# ATP6V1F V-type proton ATPase subunit F in Homo sapiens [Q16864] (entries 1 to 207 of 622)

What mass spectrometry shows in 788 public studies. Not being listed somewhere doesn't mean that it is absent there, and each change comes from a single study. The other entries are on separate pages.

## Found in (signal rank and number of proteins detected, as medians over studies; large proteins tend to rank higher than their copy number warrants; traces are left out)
- middle temporal gyrus; #290 of 3200 (1 study)
- sensorimotor cortex; #310 of 3200 (1 study)
- telencephalic organoids; #570 of 5900 (1 study)
- retina; #500 of 4100 (2 studies, 360 to 640)
- entorhinal cortex; #560 of 4800 (1 study)
- frontal cortex; #550 of 3500 (6 studies, 310 to 1500)
- CA1 region of hippocampus; #700 of 5300 (1 study)
- stem cell-derived islets; #670 of 4700 (1 study)
- parietal cortex; #600 of 3700 (1 study)
- neural retina; #280 of 810 (1 study)
- neurons; #790 of 5800 (1 study)
- perirhinal cortex; #740 of 4900 (1 study)
- iPSC-derived dopaminergic neurons; #1000 of 8800 (1 study)
- motor cortex; #620 of 3000 (1 study)
- temporal lobe; #690 of 3800 (1 study)
- premotor cortex; #690 of 3700 (1 study)
- double-positive cells; #870 of 5800 (1 study)
- substantia nigra; #800 of 4800 (3 studies, 620 to 2000)
- cerebral cortex; #880 of 5500 (5 studies, 380 to 4000)
- circulating osteoprogenitor cells; #650 of 2900 (1 study)
- leukemic stem/progenitor cells; #1100 of 7800 (1 study)
- VL-17A cells; #980 of 6100 (1 study)
- mature monocyte-derived dendritic cells (Homo sapiens with human herpesvirus 2); #790 of 3800 (1 study)
- melanoma tumor; #670 of 2700 (1 study)
- temporal cortex; #900 of 4800 (2 studies, 800 to 1000)
- hippocampus; #850 of 4100 (4 studies, 600 to 1700)
- occipital cortex; #850 of 3800 (1 study)
- organotypic epidermis; #1100 of 6700 (1 study)
- brain; #970 of 4700 (5 studies, 360 to 3100)
- monocyte-derived mature dendritic cells (Homo sapiens with Human alphaherpesvirus 1); #890 of 3900 (1 study)
- mature monocyte-derived dendritic cells; #890 of 3800 (1 study)
- amygdala; #620 of 1700 (1 study)
- HMEC-1 cells; #870 of 3300 (1 study)
- epidermis of skin equivalent; #910 of 3700 (1 study)
- cerebellum; #900 of 3500 (4 studies, 780 to 1100)
- glioblastoma primary cells; #860 of 3200 (1 study)
- monocyte-derived macrophages; #1000 of 4300 (9 studies, middle half 780 to 1100)
- mature monocyte-derived dendritic cells (Homo sapiens with human herpesvirus 1); #960 of 3800 (1 study)
- monocyte-derived mature dendritic cells; #990 of 3900 (1 study)
- skin organoid epidermis; #1400 of 7100 (1 study)
- kidney tubules; #1200 of 5000 (1 study)
- macrophages; #980 of 3600 (2 studies, 860 to 1100)
- monocyte-derived mature dendritic cells (Homo sapiens with Human alphaherpesvirus 2); #1000 of 3900 (1 study)
- teratoma; #970 of 3400 (1 study)
- NT2 cells; #1300 of 6100 (2 studies, 900 to 1700)
- pheochromocytoma cells; #1000 of 3600 (1 study)
- kidney; #930 of 3000 (7 studies, 710 to 2200)
- HGEK-16 gingival keratinocytes (Homo sapiens with Aggregatibacter aphrophilus); #990 of 3300 (1 study)
- mobilized peripheral blood CD34+ cells; #1600 of 8300 (1 study)
- Purkinje cells; #1000 of 3400 (1 study)
- hESC-derived organoids; #1500 of 7200 (1 study)
- germinal vesicle oocytes; #1300 of 6000 (1 study)
- AML cells; #1300 of 5400 (2 studies, 900 to 1700)
- iPSC-derived midbrain dopaminergic neurons; #1500 of 6800 (2 studies, 1300 to 1700)
- EBC-1 cells; #1300 of 5000 (2 studies, 1100 to 1400)
- HGEK-16 gingival keratinocytes; #1000 of 3100 (1 study)
- prefrontal cortex; #730 of 1600 (3 studies, 550 to 1500)
- hepatic stellate cells; #1500 of 6400 (1 study)
- HGEK-16 gingival keratinocytes (Homo sapiens with Aggregatibacter actinomycetemcomitans); #1100 of 3300 (1 study)
- MAST109 cells; #1700 of 8700 (1 study)
- HK-2 cells; #1300 of 4600 (2 studies, 1200 to 1300)
- meninges; #920 of 2400 (1 study)
- WM239A cells; #1600 of 7200 (1 study)
- jejunal enteroids; #1500 of 6700 (1 study)
- hepatocyte-like cells; #1100 of 3300 (1 study)
- KCNR cells; #1800 of 8700 (1 study)
- SK-N-BE(2)-C cells; #1300 of 4700 (1 study)
- MDA-MB-436 cells; #800 of 1600 (1 study)
- Flp-In 293 cells; #1700 of 7700 (1 study)
- U-87 MG cells; #1700 of 7400 (3 studies, 1100 to 2200)
- MD55A3 cells; #1800 of 7700 (1 study)
- microglia; #1700 of 7200 (1 study)
- Mast97 cells; #1900 of 8700 (1 study)
- Merkel cell carcinoma xenograft tumor (Homo sapiens with Mus musculus); #2100 of 11000 (1 study)
- paraganglioma; #1200 of 3500 (1 study)
- differentiated neural progenitor cells; #1600 of 5900 (1 study)
- iPSC-derived macrophages; #1300 of 3700 (3 studies, 1000 to 1500)
- alveolar type 2 epithelial cells; #1100 of 2600 (1 study)
- RPE1 cells; #1500 of 4600 (3 studies, 1400 to 1500)
- white matter; #1200 of 3100 (4 studies, 470 to 2400)
- HGEK-16 gingival keratinocytes (Homo sapiens with Aggregatibacter aphrophilus with Aggregatibacter actinomycetemcomitans); #1200 of 3300 (1 study)
- MDA-MB-415 cells; #1400 of 4000 (1 study)
- SH-SY5Y cells; #1900 of 7500 (11 studies, middle half 1700 to 3000)
- foreskin fibroblasts; #1600 of 4900 (2 studies, 1100 to 2000)
- cortical neurons; #1000 of 2200 (1 study)
- bronchial epithelial cells; #1700 of 5500 (1 study)
- bronchial epithelial cells (Homo sapiens with Severe acute respiratory syndrome coronavirus 2); #1600 of 5400 (1 study)
- neural progenitor cells; #1800 of 6500 (4 studies, 1200 to 3300)
- glioblastoma cells; #1900 of 6800 (4 studies, 1600 to 3200)
- OMM2.5 cells; #1300 of 3400 (1 study)
- dermal fibroblasts; #1700 of 5400 (6 studies, 1200 to 3600)
- pelvis; #1700 of 5400 (1 study)
- kidney organoids; #1400 of 3500 (1 study)
- H1299 cells; #2000 of 7300 (3 studies, 1700 to 4000)
- jejunal mucosa; #1900 of 6400 (1 study)
- BeWo b30 cells; #1500 of 4000 (1 study)
- NB1 cells; #2100 of 8300 (2 studies, 1500 to 2800)
- induced neurons; #1900 of 6400 (5 studies, 670 to 2800)
- NBL-S cells; #1500 of 3900 (1 study)
- neural stem cells; #2200 of 8400 (2 studies, 2000 to 2300)
- coronary artery smooth muscle cells; #1400 of 3600 (2 studies, 1200 to 1700)
- MM.1S cells; #1800 of 5900 (7 studies, 1500 to 4200)
- bronchial epithelial cells (Homo sapiens with Severe acute respiratory syndrome-related coronavirus); #1800 of 5400 (1 study)
- medulloblastoma tumor; #2200 of 8300 (1 study)
- intestinal epithelial cell monolayers; #1800 of 5500 (1 study)
- cerebral organoids; #2000 of 6800 (3 studies, 1700 to 2100)
- LUHMES cells; #1700 of 4700 (2 studies, 980 to 2400)
- lung adenocarcinoma cells; #2100 of 7100 (2 studies, 1500 to 2600)
- THP-1 macrophages; #1700 of 4800 (8 studies, middle half 1200 to 1900)
- SK-BR-3 cells; #1800 of 5600 (3 studies, 950 to 3500)
- OVCAR-3 cells; #2100 of 7300 (3 studies, 1000 to 3100)
- monocytes; #1400 of 3400 (2 studies, 400 to 2500)
- kidney cortex; #1700 of 4600 (2 studies, 1600 to 1700)
- acute myeloid leukemia cells; #1600 of 4300 (1 study)
- pancreatic islets; #1800 of 5200 (2 studies, 1300 to 2300)
- bone marrow mesenchymal progenitor cells; #1500 of 3500 (1 study)
- HFF-1 cells (Homo sapiens with Monkeypox virus); #1400 of 3000 (1 study)
- olfactory bulb; #1300 of 2700 (1 study)
- adrenal medulla; #1200 of 2400 (1 study)
- 2-cell embryo; #2000 of 6100 (1 study)
- iPSC-derived myoblasts; #1900 of 5700 (1 study)
- medulloblastoma; #2200 of 7700 (2 studies, 2100 to 2300)
- H1975 cells; #1400 of 3000 (1 study)
- BxPC-3 cells; #1500 of 3400 (2 studies)
- OPM-2 cells; #2300 of 8100 (1 study)
- Jurkat cells; #2000 of 6500 (11 studies, middle half 1700 to 3100)
- Mono-Mac-6 cells; #2000 of 6000 (1 study)
- high-grade glioma; #1800 of 4600 (1 study)
- vertebra; #2000 of 5700 (1 study)
- RKO cells; #2200 of 7000 (5 studies, 1700 to 4400)
- iPSC-derived astrocytes (Homo sapiens with JC polyomavirus); #2300 of 7600 (1 study)
- lung; #2300 of 7300 (4 studies, 1600 to 3100)
- synovial fibroblasts; #1700 of 4100 (2 studies, 1200 to 2200)
- medulla oblongata; #1400 of 2900 (1 study)
- pluripotent stem cell-derived neurons; #1700 of 4100 (1 study)
- hepatic progenitor cells; #1500 of 3400 (1 study)
- OV231 cells; #2300 of 7200 (1 study)
- T cells; #1700 of 4200 (2 studies, 920 to 2500)
- glioblastoma tumor; #1500 of 3100 (1 study)
- gingival fibroblasts (Homo sapiens with Human alphaherpesvirus 1); #1900 of 5200 (1 study)
- NLF cells; #1600 of 3600 (1 study)
- kidney tubulointerstitium; #2200 of 6800 (1 study)
- HFFF2 cells (Homo sapiens with Human betaherpesvirus 5); #2200 of 6800 (1 study)
- pelvis bone marrow; #2000 of 5500 (1 study)
- MCF7 and T47D cells; #2400 of 7400 (1 study)
- MCF10A cells; #2300 of 7200 (5 studies, 2200 to 4900)
- HEK293 Flp-In cells; #2500 of 8400 (1 study)
- breast cell lines; #1300 of 2300 (1 study)
- jejunal enterocytes; #2200 of 6200 (1 study)
- THP-1 cells (Homo sapiens with Mycobacterium marinum); #1500 of 3100 (1 study)
- HFF-1 cells; #2000 of 5400 (3 studies, 1400 to 2500)
- T47D cells; #1900 of 4800 (5 studies, 900 to 3100)
- T2 cells; #1900 of 4700 (1 study)
- keratinocytes; #1800 of 4100 (4 studies, 1200 to 2800)
- neutrophils; #1600 of 3100 (4 studies, 900 to 2000)
- HCC1937 cells; #1800 of 4100 (1 study)
- iPSC-derived cardiomyocytes; #2300 of 6500 (3 studies, 2000 to 2300)
- monocyte-derived dendritic cells; #1300 of 2100 (1 study)
- iPS cells; #2400 of 7100 (2 studies, 2300 to 2500)
- esophageal epithelium; #1400 of 2500 (1 study)
- Tig120 fibroblasts; #1700 of 3500 (1 study)
- umbilical vein endothelial cells; #2200 of 5900 (3 studies, 2100 to 2400)
- internal thoracic artery endothelial cells; #1600 of 3000 (1 study)
- induced pluripotent stem cells; #2500 of 7700 (13 studies, middle half 2100 to 3200)
- SNU-C5 cells (Homo sapiens with Escherichia coli); #2700 of 9100 (1 study)
- head and neck squamous cell carcinoma tumor; #2800 of 9200 (1 study)
- SK-MEL-28 cells; #2400 of 7000 (2 studies, 2000 to 2900)
- QBI-293 cells; #2400 of 7000 (1 study)
- HEK293 cells; #2400 of 6700 (30 studies, middle half 2100 to 3300)
- aortic smooth muscle cells; #2100 of 5300 (1 study)
- pericytes (Homo sapiens with Human immunodeficiency virus 1 with Severe acute respiratory syndrome coronavirus 2); #2300 of 6500 (1 study)
- A549-ACE2 cells (Homo sapiens with Severe acute respiratory syndrome-related coronavirus); #2200 of 5700 (1 study)
- T-ALL cells; #2500 of 7500 (1 study)
- U251 cells; #2400 of 6600 (2 studies, 1700 to 3100)
- breast tumor; #2000 of 4900 (3 studies, 1800 to 2700)
- cultured breast cell line; #2400 of 6900 (1 study)
- CD4+ T cells; #2600 of 7700 (2 studies, 2500 to 2700)
- iPSC-derived microglia; #1600 of 3100 (3 studies, 320 to 3300)
- SEM cells; #2700 of 8100 (1 study)
- colon organoids; #2600 of 7500 (1 study)
- HaCaT cells; #2500 of 7100 (4 studies, 1900 to 3300)
- iPSC-derived cardiomyocyte differentiation culture; #2000 of 4400 (1 study)
- skin; #2000 of 4500 (4 studies, 1400 to 2600)
- SK-MEL-2 cells; #2400 of 6600 (1 study)
- bone marrow mesenchymal stromal cells; #2100 of 4800 (2 studies, 2000 to 2100)
- OKF6/TERT1 cells; #1900 of 4100 (1 study)
- skull bone marrow; #2000 of 4300 (1 study)
- glioma stem cells; #2800 of 8500 (2 studies, 1100 to 4400)
- HFF-1 cells (Homo sapiens with Human betaherpesvirus 5); #2100 of 5100 (1 study)
- SW480 cells; #2700 of 8200 (4 studies, 1700 to 4300)
- HEK293T cells; #2300 of 5800 (33 studies, middle half 1800 to 3200)
- THP-1 cells; #2200 of 5500 (12 studies, middle half 2000 to 3300)
- MM6 cells; #2300 of 5900 (1 study)
- EA.hy926 cells; #2700 of 7900 (2 studies, 2300 to 3100)
- colon cancer cells; #2400 of 6100 (1 study)
- colon goblet cells; #2500 of 6800 (1 study)
- pancreatic neuroendocrine neoplasm; #2500 of 7000 (1 study)
- MOLM-13 cells; #2300 of 5800 (3 studies, 1200 to 3300)
- skull; #2200 of 5100 (1 study)
- meibomian gland carcinoma cells; #1900 of 3800 (1 study)
- K029A cells; #2500 of 6600 (1 study)
- HCA2 fibroblasts; #1400 of 2000 (1 study)
- KGN cells; #2000 of 4100 (3 studies, 1600 to 2600)
- retinal pigment epithelium; #2600 of 7100 (1 study)
- SNU-C5 cells; #2800 of 8000 (1 study)
- cholangiocytes; #2700 of 7500 (1 study)
- PC-3 cells; #2700 of 7500 (5 studies, 2200 to 4000)